**Nt5c, FI20020p1, Drosophila melanogaster**

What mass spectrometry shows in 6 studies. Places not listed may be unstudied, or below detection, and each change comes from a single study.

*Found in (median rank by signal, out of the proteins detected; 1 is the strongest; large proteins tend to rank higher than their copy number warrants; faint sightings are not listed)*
* head  rank 930 of 5100 (2 studies, 920 to 940)
* whole body  rank 1200 of 4300 (2 studies)
* flight muscle  rank 1100 of 2200 (1 study)
* prepupa  rank 3400 of 6900 (1 study)

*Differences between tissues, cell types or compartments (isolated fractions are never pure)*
* Drosophila melanogaster | jump muscle vs flight muscle | 5.4-fold lower (n=2)